SOD2 (Superoxide dismutase) in Candida albicans

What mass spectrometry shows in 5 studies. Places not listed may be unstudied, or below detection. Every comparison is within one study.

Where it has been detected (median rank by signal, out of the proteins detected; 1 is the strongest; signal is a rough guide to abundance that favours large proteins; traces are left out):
cultured cells	#720 of 3600 (3 studies, 250 to 1900)
bone marrow-derived macrophages (Mus musculus with Candida albicans)	#1800 of 9300 (1 study)

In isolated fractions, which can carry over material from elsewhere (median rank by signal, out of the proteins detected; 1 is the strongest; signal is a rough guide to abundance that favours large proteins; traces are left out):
cultured cells, mitochondria	#270 of 2000 (1 study)

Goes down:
Candida albicans SC5314 cells; Spider medium vs YNB minimal medium: 3.4-fold (n=4)